NADH dehydrogenase [ubiquinone] 1 beta subcomplex subunit 3 (NDUFB3) in Bos taurus

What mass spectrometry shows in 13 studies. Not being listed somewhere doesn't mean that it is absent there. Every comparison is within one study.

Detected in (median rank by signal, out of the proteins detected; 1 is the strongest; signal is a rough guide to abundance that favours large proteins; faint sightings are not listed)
* sperm: no. 290 of 1700 (3 studies, 220 to 1200)
* myoblasts: no. 710 of 4800 (1 study)
* soft palate epithelial cells (Bos taurus with Foot-and-mouth disease virus): no. 560 of 2400 (1 study)
* longissimus thoracis muscle: no. 400 of 600 (1 study)
* kidney: no. 2300 of 5200 (1 study)
* anterior pituitary: no. 2400 of 3800 (1 study)
* testis: no. 2800 of 4400 (1 study)

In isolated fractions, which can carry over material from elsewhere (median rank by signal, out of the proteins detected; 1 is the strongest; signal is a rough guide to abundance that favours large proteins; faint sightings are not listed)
* heart, mitochondria: no. 61 of 3500 (1 study)
* retinal rod outer segment discs, membranes: no. 75 of 380 (1 study)
* rod outer segments, membranes: no. 480 of 2900 (1 study)

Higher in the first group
* conventional differentiation medium vs undifferentiated myoblasts in myoblast medium — primary bovine myoblast lines derived from skeletal muscle and expanded in culture — 1.8-fold (n=2)

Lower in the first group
* pregnancy month >7 vs month 1-2 — corpus luteum of German Fleckvieh dairy cows — 1.6-fold (n=8)